Title: Proteins in extracellular vesicles released by Sporothrix brasiliensis grown on solid medium [1-208 of 1040]

Sporothrix brasiliensis is one of the main fungi causing sporotrichosis, a subcutaneous mycosis of humans and animals. Like other fungi, it releases extracellular vesicles that carry proteins and small molecules and are thought to contribute to virulence and host interactions. Here vesicles were isolated from a strain cultivated on solid medium rather than in liquid culture, then lysed and digested for protein identification.

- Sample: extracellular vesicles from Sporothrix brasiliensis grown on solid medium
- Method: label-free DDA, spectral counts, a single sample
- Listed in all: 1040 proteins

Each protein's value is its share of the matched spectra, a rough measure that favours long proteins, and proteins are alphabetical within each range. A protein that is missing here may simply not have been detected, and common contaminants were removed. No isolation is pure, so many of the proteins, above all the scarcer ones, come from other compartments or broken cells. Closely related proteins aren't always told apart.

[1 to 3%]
- HSP60 – Chaperonin

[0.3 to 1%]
- ACC1 – Acetyl-coenzyme-A carboxylase
- ACT1 – Actin
- ATP1 – ATP synthase subunit alpha
- ATP2 – ATP synthase subunit beta
- CHC1 – Clathrin heavy chain
- EFT2 – Elongation factor 2
- FAS1_1 – Fatty acid synthase subunit alpha
- FAS1_2 – Beta subunit of fatty acid synthetase
- GDH2 – NAD-specific glutamate dehydrogenase
- HHF1_2 – Histone H4
- HSP82 – Hsp90 chaperone hsp82
- KAR2 – Endoplasmic reticulum chaperone BiP
- MET6 – 5-methyltetrahydropteroyltriglutamate--homocysteine S-methyltransferase
- PET9 – ADP/ATP translocase
- PMA1_2 – Plasma membrane ATPase
- POR1 – Mitochondrial porin
- PRP8 – Pre-mRNA-splicing factor 8
- RPL16A – 60S ribosomal protein L16A
- RPL2 – 60S ribosomal protein L2
- RPL23A – 60S ribosomal protein L23A
- RPL3 – 60S ribosomal protein L3
- RPL4B – 60S ribosomal protein L4B
- RPL7 – 60S ribosomal protein L7
- rpl8 – 60S ribosomal protein L8
- RPS1 – Small ribosomal subunit protein eS1
- RPS14B – Ribosomal 40S subunit protein S14B
- RPS2 – Small ribosomal subunit protein uS5
- RPS3 – 40S ribosomal protein S3
- RPS4 – 40S ribosomal protein S4
- SSA2 – Hsp70 chaperone
- SSC1 – Hsp70 ATPase ssc1
- TEF1 – Elongation factor 1-alpha
- TUB2 – Tubulin beta chain
- VPS1 – Vacuolar protein sorting-associated protein 1

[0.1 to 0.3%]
- acl2 – ATP citrate synthase
- ACO1 – Aconitate hydratase, mitochondrial
- ADE17 – Bifunctional phosphoribosylaminoimidazolecarboxamide formyltransferase/IMP cyclohydrolase
- ADK1 – Adenylate kinase
- ALA1 – Alanine--tRNA ligase
- ALD6_1 – methylmalonate-semialdehyde dehydrogenase (CoA acylating)
- ARB1 – ABC transporter ATP-binding protein arb1
- ARF1 – ADP-ribosylation factor
- ATP7 – ATP synthase subunit d, mitochondrial
- BGL4_2 – beta-glucosidase
- BMH1 – 14-3-3 protein
- BMS1 – Glycoside hydrolase 2 (Mannanase, beta-galactosidase)
- CAJ1 – DnaJ-like protein
- cct1 – T-complex protein 1 subunit alpha
- CCT2 – CCT-beta
- CCT3 – T-complex protein 1 subunit gamma
- CCT4 – T-complex protein 1 subunit delta
- CCT5 – T-complex protein 1 subunit epsilon
- CCT6 – T-complex protein 1 subunit zeta
- CCT7 – T-complex protein 1 subunit eta
- CCT8 – T-complex protein 1 subunit theta
- CDC3 – Cell division control protein 3
- CDC48 – AAA ATPase cdc48
- CHS3_3 – Chitin synthase
- CIT1 – Citrate synthase
- CLU1 – Clustered mitochondria protein homolog
- cpc2 – Cross-pathway control WD-repeat protein cpc2
- cta3 – Potassium/sodium eff
- CYS4 – Cystathionine beta-synthase
- CYT1 – quinol--cytochrome-c reductase
- DBP2 – RNA helicase
- DED1 – ATP-dependent RNA helicase DED1
- DNM1 – Dynamin-related GTPase protein
- DUG1 – Cys-Gly metallodipeptidase
- ENO1 – Enolase
- FBA1_1 – Fructose-bisphosphate aldolase
- FKS1 – 1,3-beta-glucan synthase
- FUN12 – Eukaryotic translation initiation factor 5B
- GCD11 – protein-synthesizing GTPase
- GCN1 – Translational activator of GCN4
- GFA1 – glutamine--fructose-6-phosphate transaminase (isomerizing)
- GPA1 – Guanine nucleotide-binding protein subunit alpha
- GRS1 – glycine--tRNA ligase
- GTP14 – Ypt/Rab-type GTPase Rab7
- HAS1 – ATP-dependent RNA helicase
- HSP98 – Heat shock protein hsp98
- IDH1 – isocitrate dehydrogenase (NAD(+))
- IDP2 – Isocitrate dehydrogenase
- IMD1 – Inosine-5'-monophosphate dehydrogenase
- INT6 – Eukaryotic translation initiation factor 3 subunit E
- ISW2 – Chromatin remodeling complex Adenosinetriphosphatase
- katG – Catalase-peroxidase
- KGD1 – 2-oxoglutarate dehydrogenase, mitochondrial
- KLP1 – Kinesin-like protein
- KTR4 – Mannosyltransferase ktr4
- LAT1 – Acetyltransferase component of pyruvate dehydrogenase complex
- LSP1 – Lipid-binding protein
- MAS1 – mitochondrial processing peptidase
- MIR1_2 – Mitochondrial phosphate carrier protein
- MNS1 – alpha-1,2-Mannosidase
- MYO2 – Myosin type-2 heavy chain 1
- NAP1 – Histone chaperone
- NDH51 – NADH dehydrogenase [ubiquinone] flavoprotein 1, mitochondrial
- NdufS1 – Ndufs1 NADH-ubiquinone oxidoreductase subunit
- NIP1 – Eukaryotic translation initiation factor 3 subunit C
- NOG1 – Nucleolar GTP-binding protein 1
- NOP1 – rRNA 2'-O-methyltransferase fibrillarin
- nop56 – Nucleolar protein 56
- NOP58 – Nucleolar protein 58
- NUG1 – Nuclear GTP-binding protein nug1
- OLA1 – Obg-like ATPase 1
- omh4 – O-glycoside alpha-1,2-mannosyltransferase 4
- OSM2 – Osmotic growth protein
- PAB1 – Polyadenylate-binding protein
- PCK1 – Phosphoenolpyruvate carboxykinase (ATP)
- PCM1 – Phosphoacetylglucosamine mutase
- PDI1 – Protein disulfide-isomerase
- PHB1 – Prohibitin
- PHB2 – Prohibitin
- PMR1 – Calcium-transporting ATPase
- PRT1 – Eukaryotic translation initiation factor 3 subunit B
- PSD2 – Phosphatidylserine decarboxylase proenzyme 2
- PYC1 – Pyruvate carboxylase
- RPL10A – Ribosomal protein
- RPL11 – 60S ribosomal protein L11
- rpl15 – Ribosomal protein L15
- RPL17B – 60S ribosomal protein L17B
- RPL19B – Ribosomal protein L19
- RPL21A – 60S ribosomal protein L21A
- RPL24 – 60S ribosomal protein L24
- RPL28 – 60S ribosomal protein L28
- RPL31B – 60S ribosomal protein L31B
- RPL32 – 60S ribosomal protein L32
- RPL5 – 60S ribosomal protein L5
- RPL6 – 60S ribosomal protein L6
- RPL9B – 60S ribosomal protein L9B
- RPS11B – 40S ribosomal protein S11-B
- RPS13 – Ribosomal 40S subunit protein S13
- RPS15 – Ribosomal protein S15
- RPS17B – 40S ribosomal protein S17.e.B
- RPS18 – Ribosomal 40S subunit protein S18B
- RPS22 – 40S ribosomal protein S22
- RPS25 – 40S ribosomal protein S25
- RPS5 – Ribosomal protein S5
- RPS6 – 40S ribosomal protein S6
- RPS8A – 40S ribosomal protein S8
- RPS9B – Ribosomal 40S subunit protein S9B
- RPT1 – 26S proteasome regulatory subunit 7
- RPT2 – ATPase of 26S proteasome regulatory subunit 4
- RPT3 – 26S proteasome regulatory subunit 6B
- RPT4 – 26S proteasome subunit rpt4
- RPT5 – 26S proteasome regulatory subunit 6A
- RPT6 – 26S proteasome regulatory subunit 8
- RSP5 – E3 ubiquitin-protein ligase
- RVB2 – RuvB-like helicase
- SEPCBS119000_001540 – K Homology domain-containing protein
- SEPCBS119000_005274 – NAD(P)-binding domain-containing protein
- SEPCBS119000_005528 – Band 7 domain-containing protein
- SEPCBS57363_002735 – MIF4G domain-containing protein
- SEPCBS57363_003218 – Peptide alpha-N-acetyltransferase
- SEUCBS140593_000317 – Large ribosomal subunit protein uL15/eL18 domain-containing protein
- SEUCBS140593_000476 – DUF1761-domain-containing protein
- SEUCBS140593_000714 – 14-3-3 domain-containing protein
- SEUCBS140593_001144 – chitin synthase
- SEUCBS140593_001145 – chitin synthase
- SEUCBS140593_001479 – Protein CASP
- SEUCBS140593_002617 – Coatomer subunit alpha
- SEUCBS140593_003798 – GOLD domain-containing protein
- SEUCBS140593_005585 – Thioredoxin domain-containing protein
- SEUCBS140593_006970 – Calnexin
- SEUCBS140593_007070 – Probable endonuclease LCL3
- SEUCBS140593_007359 – Bacterial surface antigen (D15) domain-containing protein
- SEUCBS140593_008336 – Glyceraldehyde-3-phosphate dehydrogenase
- SEUCBS140593_008625 – Eukaryotic translation initiation factor 3 subunit L
- SEUCBS140593_008819 – 40S ribosomal protein S24
- SEUCBS140593_009427 – Eukaryotic translation initiation factor 3 subunit D
- SEUCBS140593_010082 – Malate dehydrogenase
- SEUCBS140593_010644 – 60S ribosomal protein L13
- SFC1 – Mitochondrial succinate-fumarate transporter
- SHM2 – Serine hydroxymethyltransferase
- SMC1 – Structural maintenance of chromosomes protein
- SMC3 – Structural maintenance of chromosomes protein
- SNF2 – Transcriptional regulator
- SPF1 – Cation-transporting ATPase 1
- SSB1 – Heat shock protein ssb1
- SSE1 – Adenyl-nucleotide exchange factor sse1
- ssr2 – SWI/SNF and RSC complex subunit Ssr2
- STE4 – G protein subunit beta
- TEF3 – Translational elongation factor EF-1 alpha
- TEF4 – Elongation factor EF-1 gamma subunit
- THS1 – threonine--tRNA ligase
- TIF1 – ATP-dependent RNA helicase eIF4A
- TIF32 – Eukaryotic translation initiation factor 3 subunit A
- TOM40 – Translocase of outer mitochondrial membrane
- TOM70 – TOM (Translocase of outer membrane) complex component
- TOP1 – DNA topoisomerase I
- TUB1_1 – Tubulin alpha chain
- UGP1 – UTP--glucose-1-phosphate uridylyltransferase
- URA2 – Carbamoyl-phosphate synthase
- vip1 – Protein vip1
- VMA1 – V-type proton ATPase catalytic subunit A
- VMA2 – Vacuolar proton pump subunit B
- VMA6 – V-type proton ATPase subunit
- VPH1 – V-type proton ATPase subunit a
- VPS10 – Vacuolar protein sorting/targeting protein 10
- VPS13 – Vacuolar protein sorting-associated protein 13
- VPS21 – Vacuolar protein sorting-associated protein 21
- YBT1 – Transporter of the ATP-binding cassette (ABC)
- YCF1 – ATP-binding cassette glutathione S-conjugate transporter ycf1
- ypt1 – Ras GTPase
- YPT31 – Rab GTPase ypt31
- YTA7 – TAT-binding protein-like protein 7, AAA ATPase
- zuo1 – Zuotin

Heat-shock chaperones (HSP60, Hsp70 family, BiP, Hsp90), ribosomal proteins, mitochondrial porin and ATP synthase subunits lead the list, along with the plasma membrane H+-ATPase PMA1 and the 1,3-beta-glucan synthase FKS1. This mix of cytosolic, mitochondrial and membrane proteins is typical of fungal vesicle preparations. The values are each protein's percentage share of all spectra, not absolute amounts, and they come from a single vesicle sample measured in technical duplicate. Peptides were matched to protein sequences from related Sporothrix species, so gene names and descriptions come from those genomes, and spectral counting tends to favour large proteins such as the fatty acid synthase subunits and acetyl-CoA carboxylase.